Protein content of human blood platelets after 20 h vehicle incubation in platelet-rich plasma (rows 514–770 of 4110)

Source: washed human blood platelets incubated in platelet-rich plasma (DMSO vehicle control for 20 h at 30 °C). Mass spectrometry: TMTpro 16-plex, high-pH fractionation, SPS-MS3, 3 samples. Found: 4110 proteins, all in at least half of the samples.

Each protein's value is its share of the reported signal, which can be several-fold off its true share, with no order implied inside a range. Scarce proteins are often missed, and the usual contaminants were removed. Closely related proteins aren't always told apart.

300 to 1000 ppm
- A0A140VJT8, Ribonuclease inhibitor
- A0A140VK70, 26S proteasome AAA-ATPase subunit RPT1
- A0A384NPW1, Epididymis secretory sperm binding protein
- A0A384NQ35, Epididymis secretory sperm binding protein
- A0A384P5K2, Epididymis secretory sperm binding protein
- A8K0T9, F-actin-capping protein subunit alpha
- A8K2S1, Phospholipase A2
- A8K4T6, 26S proteasome non-ATPase regulatory subunit 5
- A8K586, AP-3 complex subunit beta
- A8K8K1, RNA 3'-terminal phosphate cyclase
- A8K910, Tyrosine-protein kinase
- A8KA83, Epididymis secretory sperm binding protein
- ABCE1, ATP-binding cassette sub-family E member 1
- ABCF1, ATP-binding cassette sub-family F member 1
- ABHD16A, Alpha/beta hydrolase domain-containing protein 16A
- ABLIM1, Actin-binding LIM protein 1
- ACADM, Medium-chain specific acyl-CoA dehydrogenase, mitochondrial
- ACOT7, Cytosolic acyl coenzyme A thioester hydrolase
- ADAM10, Disintegrin and metalloproteinase domain-containing protein 10
- AGL, 4-alpha-glucanotransferase
- AHCYL2, Adenosylhomocysteinase 3
- AIFM1, Apoptosis-inducing factor 1, mitochondrial
- AK2, Adenylate kinase 2, mitochondrial
- AKR7A2, Aflatoxin B1 aldehyde reductase member 2
- AKT2, RAC-beta serine/threonine-protein kinase
- ALDH6A1, Methylmalonate-semialdehyde/malonate-semialdehyde dehydrogenase [acylating], mitochondrial
- ANKMY2, Ankyrin repeat and MYND domain containing 2, isoform CRA_b
- ANXA11, Annexin A11
- ANXA4, Annexin A4
- AP4E1, AP-4 complex subunit epsilon-1
- APEH, Acylamino-acid-releasing enzyme
- APLP2, Amyloid beta precursor like protein 2
- ARCN1, Coatomer subunit delta
- ARHGAP10, Rho GTPase-activating protein 10
- ARHGAP4, ARHGAP4
- ARMT1, Damage-control phosphatase ARMT1
- ARPC3, Actin-related protein 2/3 complex subunit 3
- ARPC5, Actin-related protein 2/3 complex subunit 5
- ATL3, Atlastin-3
- ATP2C1, Calcium-transporting ATPase
- ATP5IF1, ATPase inhibitor, mitochondrial
- ATP6V1C1, V-type proton ATPase subunit C 1
- B2R6K4, cDNA, FLJ92996, highly similar to Homo sapiens guanine nucleotide binding protein (G protein), beta polypeptide 1 (GNB1), mRNA
- B2R761, Acetyl-CoA C-myristoyltransferase
- B2RCJ6, cDNA, FLJ96114, highly similar to Homo sapiens bromodomain and WD repeat domain containing 2 (BRWD2), mRNA
- B3KXW5, AP-1 complex subunit gamma
- B4DF70, cDNA FLJ60461, highly similar to Peroxiredoxin-2
- B4DG60, cDNA FLJ59620, highly similar to Homo sapiens calcium binding and coiled-coil domain 1 (CALCOCO1), mRNA
- B4DM97, cDNA FLJ55002, highly similar to Alpha-centractin
- B4E2L0, cAMP-dependent protein kinase
- B7Z5W1, Junctional adhesion molecule 1
- B7Z6G2, cDNA FLJ56152, highly similar to Rho guanine nucleotide exchange factor 7
- BCAP31, B-cell receptor-associated protein 31
- C4A, C4a anaphylatoxin
- C5, Complement C5
- CAB39, Calcium-binding protein 39
- CARMIL1, F-actin-uncapping protein LRRC16A
- CARS1, Cysteine--tRNA ligase, cytoplasmic
- CDC37, Hsp90 co-chaperone Cdc37
- CLINT1, Clathrin interactor 1 isoform 1
- CMIP, C-Maf-inducing protein
- CMPK1, UMP-CMP kinase
- CMTM5, CKLF-like MARVEL transmembrane domain-containing protein 5
- CPNE3, Copine-3
- CPT1A, Carnitine O-palmitoyltransferase 1, liver isoform
- CPT2, Carnitine O-palmitoyltransferase 2, mitochondrial
- CRAT, Carnitine O-acetyltransferase
- CSDE1, Cold shock domain containing E1, RNA-binding, isoform CRA_a
- CSK, Tyrosine-protein kinase CSK
- CSNK2A2, Casein kinase II subunit alpha'
- CTPS1, CTP synthase 1
- CUL4B, Cullin-4B
- CYB5R3, NADH-cytochrome b5 reductase
- DARS1, Aspartate--tRNA ligase, cytoplasmic
- DDX3X, ATP-dependent RNA helicase DDX3X
- DGKG, Diacylglycerol kinase
- DKFZp547I0910, Volume-regulated anion channel subunit LRRC8D
- DLST, Dihydrolipoyllysine-residue succinyltransferase component of 2-oxoglutarate dehydrogenase complex, mitochondrial
- DNAJA2, DnaJ homolog subfamily A member 2
- DNAJC13, DnaJ homolog subfamily C member 13
- DPYD, Dihydropyrimidine dehydrogenase [NADP(+)]
- EEF1D, Elongation factor 1-delta
- EEF1G, Elongation factor 1-gamma
- eIF3a, Eukaryotic translation initiation factor 3 subunit A
- EIF4A2, Eukaryotic initiation factor 4A-II
- EIF5, Eukaryotic translation initiation factor 5
- EIF5A, Eukaryotic translation initiation factor 5A-1
- EMILIN1, EMILIN-1
- EML2, Echinoderm microtubule-associated protein-like 2
- ENDOD1, Endonuclease domain-containing 1 protein
- ENO2, Gamma-enolase
- ERC1, ELKS/Rab6-interacting/CAST family member 1
- ESD, S-formylglutathione hydrolase
- ETF1, Eukaryotic peptide chain release factor subunit 1
- EXOC5, Exocyst complex component 5
- EXOC7, Exocyst complex component 7
- FACL4, Acyl-CoA synthetase 4
- FAM114A2, Protein FAM114A2
- FAM49B, Family with sequence similarity 49, member B, isoform CRA_a
- FKBP5, Peptidyl-prolyl cis-trans isomerase FKBP5
- FRYL, Protein furry homolog-like
- FSTL1, Follistatin-related protein 1
- FYCO1, FYVE and coiled-coil domain-containing protein 1
- GAK, Cyclin-G-associated kinase
- GAPVD1, GTPase-activating protein and VPS9 domain-containing protein 1
- GART, Trifunctional purine biosynthetic protein adenosine-3
- GBF1, Golgi-specific brefeldin A-resistance guanine nucleotide exchange factor 1
- GLUD1, Glutamate dehydrogenase 1, mitochondrial
- GMPR2, GMP reductase
- GOLGA2, Golgin subfamily A member 2
- GOLGA3, Golgin subfamily A member 3
- GOT2, Aspartate aminotransferase
- GRAP2, GRB2-related adapter protein 2
- GSTM2, Glutathione S-transferase Mu 2
- GSTM3, Glutathione S-transferase Mu 3
- HECTD3, E3 ubiquitin-protein ligase HECTD3
- HEL-S-115, SH3 domain-binding glutamic acid-rich-like protein
- HEL-S-22, GST class-pi
- HEL-S-47e, Epididymis secretory sperm binding protein Li 47e
- HEL-S-64p, Glutathione synthetase
- HEL113, Vimentin
- HOOK3, Protein Hook homolog 3
- INPP5D, Phosphatidylinositol 3,4,5-trisphosphate 5-phosphatase 1
- IST1, IST1 homolog
- ITGAV, Integrin, alpha V
- JAK3, Tyrosine-protein kinase
- JUP, Junction plakoglobin
- KIAA1211, KIAA1211 protein
- LAMC1, Laminin subunit gamma-1
- LANCL1, LANCL1 protein
- LARS1, Leucyl-tRNA synthetase
- LGALSL, Galectin-related protein
- LRRC59, Leucine-rich repeat-containing protein 59
- LYPLAL1, Lysophospholipase-like protein 1
- MAP2K2, Dual specificity mitogen-activated protein kinase kinase 2
- MARS1, Methionine--tRNA ligase, cytoplasmic
- MIA3, Transport and Golgi organization protein 1 homolog
- MPIG6B, Megakaryocyte and platelet inhibitory receptor G6b
- MTDH, Metadherin, isoform CRA_a
- MTPN, Myotrophin
- MVP, Major vault protein
- NARS1, Asparagine--tRNA ligase, cytoplasmic
- NCK2, Cytoplasmic protein NCK2
- NCKIPSD, NCK-interacting protein with SH3 domain
- NEDD4, E3 ubiquitin-protein ligase
- NIBAN1, Protein Niban 1
- NUCB2, Nucleobindin-2
- OPTN, Optineurin
- OSTF1, Osteoclast-stimulating factor 1
- OXR1, Oxidation resistance protein 1
- PACSIN2, Protein kinase C and casein kinase substrate in neurons protein 2
- PAFAH1B1, Platelet-activating factor acetylhydrolase IB subunit beta
- PAICS, Bifunctional phosphoribosylaminoimidazole carboxylase/phosphoribosylaminoimidazole succinocarboxamide synthetase
- PAK2, Serine/threonine-protein kinase PAK 2
- PCBP1, Poly(rC)-binding protein 1
- PCMT1, Protein-L-isoaspartate(D-aspartate) O-methyltransferase
- PCYOX1L, Prenylcysteine oxidase 1-like
- PDXDC1, Pyridoxal-dependent decarboxylase domain-containing protein 1
- PFKL, ATP-dependent 6-phosphofructokinase, liver type
- PGM2, Phosphopentomutase
- PGRMC2, Membrane-associated progesterone receptor component 2
- PIP4K2A, Phosphatidylinositol 5-phosphate 4-kinase type-2 alpha
- PITPNB, Phosphatidylinositol transfer protein beta isoform
- PITRM1, Presequence protease, mitochondrial
- PLCG2, 1-phosphatidylinositol 4,5-bisphosphate phosphodiesterase gamma-2
- PLXNB3, Plexin-B3
- PPM1A, Protein phosphatase 1A (Formerly 2C), magnesium-dependent, alpha isoform, isoform CRA_a
- PPP1R9B, Neurabin-2
- PPP2CA, Serine/threonine-protein phosphatase 2A catalytic subunit alpha isoform
- PRG1, Proteoglycan 1, secretory granule, isoform CRA_a
- PRKAA1, 5'-AMP-activated protein kinase catalytic subunit alpha-1
- PRKCA, Protein kinase C alpha type
- PRKCQ, Protein kinase C theta type
- PROS1, Vitamin K-dependent protein S
- PSMD13, 26S proteasome non-ATPase regulatory subunit 13
- PSMD3, 26S proteasome non-ATPase regulatory subunit 3
- PTBP1, Polypyrimidine tract-binding protein 1
- PTPRA, Receptor-type tyrosine-protein phosphatase alpha
- PTPRC, Receptor-type tyrosine-protein phosphatase C
- PURA, Transcriptional activator protein Pur-alpha
- Q53EW8, Sulfurtransferase
- Q53HS0, Glutaminyl-tRNA synthetase
- Q59F12, Band 4.1
- Q7KZX8, G1 to S phase transition 1
- Q9UM02, Prolyl endopeptidase
- RAB10, Ras-related protein Rab-10
- RAB11A, RAB11A, member RAS oncogene family, isoform CRA_a
- RAB14, Ras-related protein Rab-14
- RAB1B, Ras-related protein Rab-1B
- RAB3GAP1, Rab3 GTPase-activating protein catalytic subunit
- RAB5C, RAB5C, member RAS oncogene family, isoform CRA_a
- RAB6B, Ras-related protein Rab-6B
- RAC1, Ras-related C3 botulinum toxin substrate 1 (Rho family, small GTP binding protein Rac1)
- RDH11, Retinol dehydrogenase 11 isoform 1
- RHEB, Ras homolog enriched in brain
- RIPK1, Receptor-interacting serine/threonine-protein kinase 1
- RNF213, E3 ubiquitin-protein ligase RNF213
- RPS6KA3, Ribosomal protein S6 kinase alpha-3
- SBDS, Ribosome maturation protein SBDS
- SCFD1, Sec1 family domain-containing protein 1
- SEC22B, Vesicle-trafficking protein SEC22b
- SEC23IP, SEC23-interacting protein
- SEC24C, SEC24 related gene family, member C (S. cerevisiae), isoform CRA_a
- SEPT5, Septin-5
- SERPINB9, Serpin B9
- SERPINH1, Serpin H1
- SKP1, S-phase kinase-associated protein 1
- SLC25A1, Plasma membrane citrate carrier
- SLC27A4, Long-chain fatty acid transport protein 4
- SLC4A1, Anion exchange protein
- SLFN14, Protein SLFN14
- SMTN, Smoothelin
- SNAP23, Synaptosomal-associated protein
- SNTB1, Beta-1-syntrophin
- SNX2, Sorting nexin-2
- SNX6, Sorting nexin-6
- SPAG9, C-Jun-amino-terminal kinase-interacting protein 4
- SPECC1, Cytospin-B
- ST13, Hsc70-interacting protein
- STAM, Signal transducing adapter molecule 1
- STAM2, Signal transducing adapter molecule 2
- STAT1, Signal transducer and activator of transcription 1-alpha/beta
- STAT3, Signal transducer and activator of transcription
- STK38, Serine/threonine-protein kinase 38
- STRAP, Serine-threonine kinase receptor-associated protein
- STT3B, Dolichyl-diphosphooligosaccharide--protein glycosyltransferase subunit STT3B
- STX7, Syntaxin-7
- STXBP1, Syntaxin-binding protein 1
- STXBP5, Syntaxin-binding protein 5
- SUCLG1, Succinate--CoA ligase [ADP/GDP-forming] subunit alpha, mitochondrial
- TBC1D9B, TBC1 domain family, member 9B (With GRAM domain)
- TMED10, Transmembrane emp24 domain-containing protein 10
- TMEM43, Transmembrane protein 43
- TMEM63A, Transmembrane protein 63A, isoform CRA_a
- TPM2, Beta tropomyosin isoform
- TRAPPC8, Trafficking protein particle complex subunit 8
- TRPC6, Short transient receptor potential channel 6
- TSN, Translin
- TTC27, Tetratricopeptide repeat protein 27
- TTC7B, Tetratricopeptide repeat protein 7B
- TUBA8, Tubulin alpha chain
- TUFM, Elongation factor Tu
- TXN, Thioredoxin
- TXNL1, Thioredoxin-like protein 1
- UBE3C, Ubiquitin-protein ligase E3C
- USP7, Ubiquitin carboxyl-terminal hydrolase 7
- VAV1, Proto-oncogene vav
- VDAC3, Non-selective voltage-gated ion channel VDAC3
- VIPAS39, Spermatogenesis-defective protein 39 homolog
- VPS11, Vacuolar protein sorting-associated protein 11 homolog
- VPS29, Vacuolar protein sorting-associated protein 29
- VPS4B, Vesicle-fusing ATPase
- VPS51, Vacuolar protein sorting-associated protein 51 homolog
- VTA1, Chromosome 6 open reading frame 55, isoform CRA_b
- WNK1, Non-specific serine/threonine protein kinase
- XPO7, Exportin-7
- YWHAB, 14-3-3 protein beta/alpha